**Homo sapiens TRAF5 (TNF receptor-associated factor 5) [O00463]**

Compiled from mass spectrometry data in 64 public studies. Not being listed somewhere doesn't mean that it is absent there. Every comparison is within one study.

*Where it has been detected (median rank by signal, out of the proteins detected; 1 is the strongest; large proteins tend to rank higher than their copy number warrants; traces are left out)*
LS1034 cells: rank 2900 of 7900 (1 study)
GP2d cells: rank 2800 of 6700 (1 study)
LS180 cells: rank 4400 of 11000 (1 study)
mesenchymal stem cells: rank 3700 of 7500 (1 study)
T-ALL cells: rank 3700 of 7500 (1 study)
SW620 cells: rank 3500 of 6800 (3 studies, 2000 to 3600)
K029A cells: rank 3600 of 6600 (1 study)
fibroblasts (Homo sapiens with Murine respirovirus): rank 3800 of 7300 (1 study)
T cells: rank 3200 of 5400 (1 study)
fibroblasts: rank 3800 of 7300 (1 study)
THP-1 macrophages: rank 3800 of 7100 (1 study)
SH-SY5Y cells: rank 4300 of 9000 (2 studies, 3900 to 4800)
HFFF-TERT fibroblasts (Homo sapiens with Vaccinia virus): rank 3800 of 6900 (2 studies, 3700 to 4000)
THP-1 macrophages (Homo sapiens with Vaccinia virus): rank 3900 of 7200 (1 study)
colorectal cancer organoids: rank 3700 of 6300 (2 studies, 3600 to 3800)
HFFF-TERT fibroblasts (Homo sapiens with Human betaherpesvirus 5): rank 3900 of 6200 (1 study)
OCI-Ly1 cells: rank 4500 of 7900 (1 study)
D283 Med cells: rank 5000 of 9600 (1 study)
CD4+ T cells: rank 4500 of 7700 (2 studies, 3900 to 5100)
Jurkat cells: rank 4500 of 7500 (3 studies, 3300 to 4600)
colorectal tumor: rank 5200 of 10000 (1 study)
cancer cell lines: rank 4400 of 7300 (1 study)
mesangial cells: rank 4300 of 6800 (1 study)
KG-1 cells: rank 4100 of 6000 (1 study)
SW480 cells: rank 4800 of 8200 (2 studies, 4500 to 5100)
cancer-associated fibroblasts: rank 4300 of 6400 (1 study)
IMR-90 cells: rank 4600 of 7500 (1 study)
lentoid bodies: rank 5100 of 8700 (1 study)
KBM-7 cells: rank 4800 of 7500 (1 study)
KCNR cells: rank 5100 of 8700 (1 study)
glioblastoma cells: rank 4700 of 7200 (1 study)
MM.1S cells: rank 5200 of 8300 (1 study)
Mast97 cells: rank 5400 of 8700 (1 study)
1321N1 cells: rank 6000 of 11000 (1 study)
CD34+ hematopoietic stem/progenitor cells: rank 4800 of 7000 (1 study)
MEL202 R625G-DEG cells: rank 5100 of 7900 (1 study)
HFFF-TERT fibroblasts (Homo sapiens with human cytomegalovirus): rank 4900 of 7300 (1 study)
colon organoids: rank 5000 of 7500 (1 study)
embryoid bodies: rank 5900 of 9500 (1 study)
MAST109 cells: rank 5700 of 8700 (1 study)
mobilized peripheral blood CD34+ cells: rank 5600 of 8300 (1 study)
RC-K8 cells: rank 5500 of 7800 (1 study)
induced pluripotent stem cells: rank 5800 of 8800 (2 studies, 5500 to 6100)
HEK293 cells: rank 6500 of 11000 (1 study)
kidney tubular epithelial cells: rank 6000 of 9200 (1 study)
Huh7 cells: rank 6600 of 11000 (1 study)
MDA-MB-468 cells: rank 7000 of 11000 (1 study)
SK-MEL-28 cells: rank 7400 of 11000 (1 study)

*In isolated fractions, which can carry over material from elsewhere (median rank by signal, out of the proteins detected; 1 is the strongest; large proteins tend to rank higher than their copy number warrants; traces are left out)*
KE-37 cells, centrosomes: rank 270 of 3000 (1 study)
Jurkat cells, extracellular vesicles: rank 670 of 4600 (1 study)

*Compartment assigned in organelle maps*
cytosol: NCI-H2009 cells, NCI-H727 cells

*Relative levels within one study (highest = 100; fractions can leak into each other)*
CAL-51 cells 100, MDA-MB-157 cells 91, MCF7 cells 68, HCC1143 cells 64, down to T47D cells 41
HCC1599 cells 100, MDA-MB-231 cells 90, HCC2157 cells 85, MDA-MB-453 cells 72, down to BT-549 cells 45
TALL-104 cells 100, P30-OHKUBO cells 68, Kasumi-2 cells 63, CCRF-HSB-2 cells 61, down to ALL-SIL cells 14
MOLM-16 cells 100, K562 cells 34, NOMO-1 cells 20

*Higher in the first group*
human Calu-3 lung adenocarcinoma cells; alpha variant SARS-CoV-2 (3 days) vs not infected: 1.3× (n=3)
H9 human embryonic stem cells differentiating into induced neurons by NGN2 induction; day 2 vs day 0 of neuronal differentiation: 1.3× (n=2)
human iPSC-derived (KOLF2.1J) neurons differentiated for 21 days; HSV-1 (MOI 0.1, 5 days) vs mock infection: 2.5× (n=3)
human Ff-I01 iPSCs differentiated into hepatocyte-like cells in 2D culture; day 4 of differentiation vs day 0 iPSCs: 2.1× (n=2)
human MCF7 breast cancer cells; tamoxifen-resistant (TAMR) cells with 4-hydroxytamoxifen vs parental cells in normal medium: 2.5× (n=3)
human SW620 colorectal adenocarcinoma cells vs human SW480 colorectal adenocarcinoma cells; SW620 vs SW480 cells: 3× (n=3)

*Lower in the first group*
primary B cells isolated from human peripheral blood and cultured; EBV infection (14 days) vs uninfected: 1.5× (n=3)
primary B cells isolated from human peripheral blood and cultured; EBV infection (28 days) vs uninfected: 1.7× (n=3)
differentiated epithelial cells of human colon organoids grown in vitro vs stem cells of human colon organoids grown in vitro; differentiated cells vs stem cells: 2.4× (n=3)
colorectal cancer patient-derived organoid cells expanded in culture; interferon gamma (600 ng/ml, 48 h) vs DMSO vehicle control: 2.4× (n=3)
patient-derived GNS166 glioma stem cells cultured as adherent neural stem cell cultures; 5 µM FRB44 vs untreated: 1.6× (n=4)
patient-derived GNS166 glioma stem cells cultured as adherent neural stem cell cultures; 5 µM FRB56 vs untreated: 1.7× (n=4)
human HFFF-TERT fibroblasts; vaccinia virus 18 h vs 18 h mock: 1.3× (n=3)
human HFFF-TERT telomerase-immortalised foreskin fibroblasts; MVA infection (12 h) vs mock-infected: 1.5× (n=2)
human HFFF-TERT telomerase-immortalised foreskin fibroblasts; MVA infection (18 h) vs mock-infected: 1.6× (n=2)
human HFFF-TERT telomerase-immortalised foreskin fibroblasts; MVA infection with cytosine arabinoside (18 h) vs mock-infected: 1.6× (n=2)
proliferative early-passage human IMR90 lung fibroblasts; Inflachromene (5 days) vs untreated: quantified only in untreated (n=3)
H9 human embryonic stem cells differentiating into induced neurons by NGN2 induction; day 6 vs day 0 of neuronal differentiation: 1.3× (n=2)
H9 human embryonic stem cells differentiating into induced neurons by NGN2 induction; day 12 vs day 0 of neuronal differentiation: 1.9× (n=2)
human iPSC-derived cells carrying doxycycline-inducible NGN2, cultured feeder-free; day 7 of neuronal induction vs undifferentiated iPSCs: quantified only in iPSC (n=3)
human iPSC-derived cells carrying doxycycline-inducible NGN2, cultured feeder-free; day 14 of neuronal induction vs undifferentiated iPSCs: quantified only in iPSC (n=3)
human Ff-I01 iPSCs differentiated into hepatocyte-like cells in 2D culture; day 11 of differentiation vs day 0 iPSCs: 3.2× (n=3)
human Ff-I01 iPSCs differentiated into hepatocyte-like cells in 2D culture; day 13 of differentiation vs day 0 iPSCs: 4.7× (n=3)
human Ff-I01 iPSCs differentiated into hepatocyte-like cells in 2D culture; day 21 of differentiation vs day 0 iPSCs: 3.8× (n=3)
human K029A melanoma cells; chronic BRAF-inhibitor resistant vs parental, both DMSO-treated: 2.8× (n=3)
human SH-SY5Y neuroblastoma cells; differentiated vs undifferentiated, wild type: 2.4× (n=3)
human SH-SY5Y neuroblastoma cells; differentiation for 10 days vs undifferentiated, wild type: 1.6× (n=3)

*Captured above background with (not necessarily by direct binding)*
anti-HA pull-downs from human cultured cells arrested in mitosis with nocodazole and treated with BI-2536; PLK1-3HA pull-down vs control pull-down: quantified only in PLK1-3HA (n=6)
endogenous immunopurifications from human HEK293A cells; YAP1 antibody IP in parental cells vs YAP1 antibody IP in YAP1 knockout cells: quantified only in YAP1 IP (n=3)
BioID proximity-labelled proteins from human T-REx HEK293 cells; NS2A BioID vs negative control: 5.6× (n=3)

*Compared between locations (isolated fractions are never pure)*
Homo sapiens CD4+ T cells; nucleus vs cytosol, resting cells: 2.5× lower (n=3)
Homo sapiens CD4+ T cells; membrane/organelle fraction vs cytosol, resting cells: 2.4× lower (n=3)
extracellular vesicles from conditioned medium of human Jurkat cells; 30,000 g pellet vs 10,000 g pellet: 2.2× lower (n=3)
extracellular vesicles from conditioned medium of human Jurkat cells; 100,000 g pellet vs 10,000 g pellet: 3.7× lower (n=3)
human SW620 colorectal cancer cells; small membrane-bound remnants vs cell lysate: quantified only in SW620 sMB-R (n=3)